## At2g22425, Signal peptidase complex subunit 1, Arabidopsis thaliana

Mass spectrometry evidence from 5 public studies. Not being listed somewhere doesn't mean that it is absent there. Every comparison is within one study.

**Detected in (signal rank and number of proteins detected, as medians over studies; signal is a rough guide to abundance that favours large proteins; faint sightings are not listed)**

• leaf  #2700 of 4300 (1 study)
• seed  #3600 of 7800 (1 study)
• cell suspension culture  #3000 of 4800 (1 study)
• whole plant  #4800 of 10000 (1 study)

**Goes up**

• pNHP2 line vs wild type [leaves of 28-day-old Arabidopsis thaliana plants]: 1.5× (n=3)